# PA4491 – DUF2138 domain-containing protein in Pseudomonas aeruginosa

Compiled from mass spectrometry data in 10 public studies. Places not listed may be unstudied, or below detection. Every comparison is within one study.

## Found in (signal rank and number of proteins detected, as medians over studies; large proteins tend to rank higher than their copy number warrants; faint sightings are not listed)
- cultured cells; rank 760 of 3300 (7 studies, 450 to 1100)
- cultured cells (Pseudomonas aeruginosa with Pseudomonas phage phiKZ); rank 740 of 3000 (2 studies, 490 to 990)
- cultured cells (Pseudomonas aeruginosa with Pseudomonas phage WCHPA-P1); rank 1000 of 3400 (1 study)
- intracellular in epithelial cells (Pseudomonas aeruginosa with Homo sapiens); rank 1300 of 4200 (1 study)

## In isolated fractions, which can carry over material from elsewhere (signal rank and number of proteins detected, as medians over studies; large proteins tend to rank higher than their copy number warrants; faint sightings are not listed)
- cultured cells, membranes; rank 89 of 430 (1 study)
- cultured cells, extracellular vesicles; rank 170 of 1200 (1 study)

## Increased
- Pseudomonas aeruginosa clinical isolate LESB58 grown in cation-adjusted Mueller-Hinton broth | carbenicillin (4 h) vs untreated 4 h control | 5.2x (n=4)